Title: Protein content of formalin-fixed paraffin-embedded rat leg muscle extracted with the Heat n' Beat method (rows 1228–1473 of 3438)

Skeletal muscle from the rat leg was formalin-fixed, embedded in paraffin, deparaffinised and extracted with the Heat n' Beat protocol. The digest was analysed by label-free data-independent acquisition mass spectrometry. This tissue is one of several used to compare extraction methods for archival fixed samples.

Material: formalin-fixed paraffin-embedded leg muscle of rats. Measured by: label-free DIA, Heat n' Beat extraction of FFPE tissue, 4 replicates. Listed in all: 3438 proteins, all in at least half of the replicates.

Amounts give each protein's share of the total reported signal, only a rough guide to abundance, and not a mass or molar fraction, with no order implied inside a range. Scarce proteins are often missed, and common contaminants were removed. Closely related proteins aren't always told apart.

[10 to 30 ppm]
gene	description
AABR07071101.1	Glyceraldehyde-3-phosphate dehydrogenase
Aarsd1	Alanyl-tRNA editing protein Aarsd1
Actr1b	Actin related protein 1B
Acyp1	Acylphosphatase
Adprs	ADP-ribosylhydrolase ARH3
Aebp1	Adipocyte enhancer-binding protein 1
Afg3l2	
Ahsa1	Activator of 90 kDa heat shock protein ATPase homolog 1
Aip	AH receptor-interacting protein
Alkbh3	Alpha-ketoglutarate-dependent dioxygenase alkB homolog 3
Ank3	
Anpep	Aminopeptidase N
Apex1	DNA repair nuclease/redox regulator APEX1
Apoo	MICOS complex subunit
Arpc1a	Actin-related protein 2/3 complex subunit 1A
Arpc5	Actin-related protein 2/3 complex subunit 5
Art3	NAD(P)(+)--arginine ADP-ribosyltransferase
Bag6	Large proline-rich protein BAG6
Ca14	Carbonic anhydrase 14
Calm2	Calmodulin 1
Capza1	F-actin-capping protein subunit alpha-1
Cbx3	Chromobox 3
Ccar2	Cell cycle and apoptosis regulator 2
Ces1f	
Chmp4b	Charged multivesicular body protein 4B
Cirbp	Cold-inducible RNA-binding protein
Cluh	Clustered mitochondria protein homolog
Cmc1	C-x(9)-C motif containing 1
Comt	Catechol O-methyltransferase
Cope	Coatomer subunit epsilon
Cops6	COP9 signalosome complex subunit 6
Coq6	Ubiquinone biosynthesis monooxygenase COQ6, mitochondrial
Coro1c	
Coro6	Coronin
Cox7c	Cytochrome c oxidase subunit 7C, mitochondrial
Crk	Adapter molecule crk
Crkl	Crk-like protein
Csnk2b	Casein kinase II subunit beta
Cspg4	Chondroitin sulfate proteoglycan 4
Ctbp1	C-terminal-binding protein 1
Ctsz	Cathepsin Z
Cul5	Cullin-5
Cyb5r3	NADH-cytochrome b5 reductase 3
Dctn3	Dynactin 3-like 1
Ddah2	Putative hydrolase DDAH2
Ddx19a	RNA helicase
Dek	Protein DEK
Dhx9	ATP-dependent RNA helicase A
Dnaja3	DnaJ homolog subfamily A member 3, mitochondrial
Dnaja4	DnaJ (Hsp40) homolog, subfamily A, member 4
Dnajb11	DnaJ homolog subfamily B member 11
Dpm3	Dolichol-phosphate mannosyltransferase subunit 3
Dpp3	Dipeptidyl peptidase 3
Dpysl3	Dihydropyrimidinase-related protein 3
Dusp29	Dual specificity phosphatase 29
Dusp3	Dual specificity protein phosphatase
Dynll1	Dynein light chain 1, cytoplasmic
Eci2	Enoyl-CoA delta isomerase 2
Efl1	Elongation factor-like GTPase 1
Egfr	Receptor protein-tyrosine kinase
Ehbp1l1	EH domain binding protein 1-like 1
Eif2s2	
Eif3e	Eukaryotic translation initiation factor 3 subunit E
Eif3f	Eukaryotic translation initiation factor 3 subunit F
Eif3g	Eukaryotic translation initiation factor 3 subunit G
Eif3k	Eukaryotic translation initiation factor 3 subunit K
Eloc	Elongin-C
Emc2	ER membrane protein complex subunit 2
Eml2	EMAP like 2
ENSRNOG00000066971	Ig-like domain-containing protein
ENSRNOG00000067079	Ig-like domain-containing protein
Epb41l2	Erythrocyte membrane protein band 4.1-like 2
Erap1	Endoplasmic reticulum aminopeptidase 1
Erlin2	Erlin-2
Esyt1	Extended synaptotagmin-1
Ewsr1	RNA-binding protein EWS
F13a1	Coagulation factor XIII A chain
Fbn1	Fibrillin-1
Fdps	Farnesyl pyrophosphate synthase
Fhod1	Formin homology 2 domain containing 1
Fkbp10	peptidylprolyl isomerase
Flot2	Flotillin-2
Gart	Trifunctional purine biosynthetic protein adenosine-3
Gbf1	Golgi brefeldin A resistant guanine nucleotide exchange factor 1
Gcdh	Glutaryl-CoA dehydrogenase, mitochondrial
Gda	
Gfus	GDP-L-fucose synthase
Glod4	Glyoxalase domain-containing protein 4
Glrx	Glutaredoxin-1
Gmppb	
Gorasp2	Golgi reassembly stacking protein 2
Gps1	G protein pathway suppressor 1
Gspt1	G1 to S phase transition 1
Gsta6	Glutathione S-transferase A6
Hdac1	Histone deacetylase 1
Hmgn5	High mobility group nucleosome-binding domain-containing protein 5
Hsdl2	Hydroxysteroid dehydrogenase-like protein 2
Hspa12b	Heat shock protein family A (Hsp70) member 12B
Hyou1	Hypoxia up-regulated protein 1
Ighm	Immunoglobulin heavy constant epsilon
Ilk	Scaffold protein ILK
Impdh2	Inosine-5'-monophosphate dehydrogenase 2
Ipo7	Importin 7
Kif5b	Kinesin-1 heavy chain
Kras	GTPase KRas
Lars1	Leucine--tRNA ligase, cytoplasmic
Lbr	Delta(14)-sterol reductase LBR
Lin7c	Protein lin-7 homolog C
Lonp1	Lon protease homolog, mitochondrial
Lrrc47	Leucine rich repeat containing 47
Lrrc59	Leucine-rich repeat-containing protein 59
Magt1	Dolichyl-diphosphooligosaccharide--protein glycosyltransferase subunit MAGT1
Man2a2	Alpha-mannosidase
Map2k1	Dual specificity mitogen-activated protein kinase kinase 1
Map2k6	mitogen-activated protein kinase kinase
Mapk12	Mitogen-activated protein kinase 12
Mapk3	Mitogen-activated protein kinase 3
Mapre1	Microtubule-associated protein RP/EB family member 1
Mapre3	Microtubule-associated protein RP/EB family member 3
Mapt	Microtubule-associated protein
Mars1	Methionine--tRNA ligase, cytoplasmic
Mat2a	S-adenosylmethionine synthase
Matr3	Matrin-3
Mavs	Mitochondrial antiviral-signaling protein
Mbnl2	Muscleblind-like protein 2
Mcam	Cell surface glycoprotein MUC18
Mcu	
Me2	Malic enzyme
Me3	Malic enzyme
Mecr	Enoyl-[acyl-carrier-protein] reductase, mitochondrial
Metap1	Methionine aminopeptidase
Mical3	F-actin monooxygenase
Mlf1	
Mpi	Mannose-6-phosphate isomerase
Mri1	Methylthioribose-1-phosphate isomerase
Mrpl24	Large ribosomal subunit protein uL24m
Mrpl45	Large ribosomal subunit protein mL45
Mrpl58	Large ribosomal subunit protein mL62
Mrps23	Small ribosomal subunit protein mS23
Mrps24	
Mrps33	Small ribosomal subunit protein mS33
Mtpn	Myotrophin
Myadm	Myeloid-associated differentiation marker
Myh14	Myosin heavy chain 14
Myof	Myoferlin
Naa15	N(alpha)-acetyltransferase 15, NatA auxiliary subunit
Naxe	NAD(P)H-hydrate epimerase
Ndufs6	NADH dehydrogenase [ubiquinone] iron-sulfur protein 6, mitochondrial
Nedd4	E3 ubiquitin-protein ligase
Nit2	Omega-amidase NIT2
Nploc4	Nuclear protein localization protein 4 homolog
Nt5e	5'-nucleotidase
Nucb1	Nucleobindin-1
Osbp	Oxysterol-binding protein
Otub1	Ubiquitin thioesterase OTUB1
P20759	Ig gamma-1 chain C region
Pabpn1	Polyadenylate-binding protein 2
Pdcd10	Programmed cell death protein 10
Pdpr	Pyruvate dehydrogenase phosphatase regulatory subunit, mitochondrial
Pgm2	Phosphoglucomutase 2
Phgdh	D-3-phosphoglycerate dehydrogenase
Phospho1	Phosphoethanolamine/phosphocholine phosphatase
Pi4ka	Phosphatidylinositol 4-kinase alpha
Pin1	
Plaa	Phospholipase A-2-activating protein
Pmpcb	Mitochondrial-processing peptidase subunit beta
Pnpla6	Patatin-like phospholipase domain containing 6
Ppid	Peptidyl-prolyl cis-trans isomerase D
Ppp2r5a	Serine/threonine-protein phosphatase 2A 56 kDa regulatory subunit
Ppp4c	Serine/threonine-protein phosphatase
Prdx4	Peroxiredoxin-4
Prkaa1	5'-AMP-activated protein kinase catalytic subunit alpha-1
Prob1	Proline-rich basic protein 1
Prpf19	Pre-mRNA-processing factor 19
Psmd6	26S proteasome non-ATPase regulatory subunit 6
Psmd7	Proteasome 26S subunit, non-ATPase 7
Ptbp1	Polypyrimidine tract-binding protein 1
Ptgr3	15-oxoprostaglandin 13-reductase
Pygb	Alpha-1,4 glucan phosphorylase
Q642A4	UPF0598 protein C8orf82 homolog
Rab21	Ras-related protein Rab-21
Rabggta	Geranylgeranyl transferase type-2 subunit alpha
Rad23a	UV excision repair protein RAD23
Ranbp1	RAN binding protein 1
Rcc2	Protein RCC2
Rcn1	Reticulocalbin-1
Rnpep	Aminopeptidase B
Rps15	Small ribosomal subunit protein uS19
Rras	Ras-related protein R-Ras
Rsu1	Ras suppressor protein 1
RT1-Db1	Rano class II histocompatibility antigen, D-1 beta chain
Rtn4ip1	
Ruvbl1	RuvB-like 1
Sarnp	SAP domain-containing ribonucleoprotein
Sccpdh	Saccharopine dehydrogenase-like oxidoreductase
Scpep1	Retinoid-inducible serine carboxypeptidase
Sec13	Protein SEC13 homolog
Sec23a	Protein transport protein SEC23
Sephs2	
Sf3b2	
Sh3kbp1	SH3 domain-containing kinase-binding protein 1
Skic2	SKI2 subunit of superkiller complex
Slc3a2	Amino acid transporter heavy chain SLC3A2
Sltm	SAFB-like transcription modulator
Snrpd2	Small nuclear ribonucleoprotein Sm D2
Sntb2	Beta-2-syntrophin
Snx5	Sorting nexin-5
Spata6	Spermatogenesis-associated protein 6
Spryd4	SPRY domain-containing protein 4
Spta1	Spectrin alpha chain, erythrocytic 1
Srsf10	Serine and arginine rich splicing factor 10
Stoml2	Stomatin-like protein 2, mitochondrial
Sts	Steryl-sulfatase
Stx12	Syntaxin-12
Sun2	Sad1 and UNC84 domain containing 2
Synj2bp	Synaptojanin-2-binding protein
Tdrd7	Tudor domain-containing protein 7
Tfg	Trafficking from ER to golgi regulator
Tfrc	Transferrin receptor protein 1
Thop1	Thimet oligopeptidase
Tmod3	Tropomodulin 3
Tns1	Tensin 1
Tollip	Toll-interacting protein
Tra2b	Transformer-2 protein homolog beta
Trap1	Heat shock protein 75 kDa, mitochondrial
Trappc3	Trafficking protein particle complex subunit 3
Trim54	Tripartite motif-containing protein 54
Trip10	Cdc42-interacting protein 4
Tsn	
Twf2	Twinfilin actin-binding protein 2
Txnrd1	Thioredoxin reductase 1, cytoplasmic
U2af1	U2 small nuclear RNA auxiliary factor 1
U2af2	
Ubr4	E3 ubiquitin-protein ligase UBR4
Uchl3	Ubiquitin carboxyl-terminal hydrolase isozyme L3
Ufd1	Ubiquitin recognition factor in ER-associated degradation protein 1
Uggt1	UDP-glucose:glycoprotein glucosyltransferase 1
Upf1	Regulator of nonsense transcripts 1
Urod	Uroporphyrinogen decarboxylase
Usp7	Ubiquitin carboxyl-terminal hydrolase 7
Vamp3	Vesicle-associated membrane protein 3
Wdr11	WD repeat domain 11
Xirp1	Xin actin-binding repeat containing 1
Xpnpep1	X-prolyl aminopeptidase 1
Yars1	Tyrosine--tRNA ligase, cytoplasmic
Zyx	Zyxin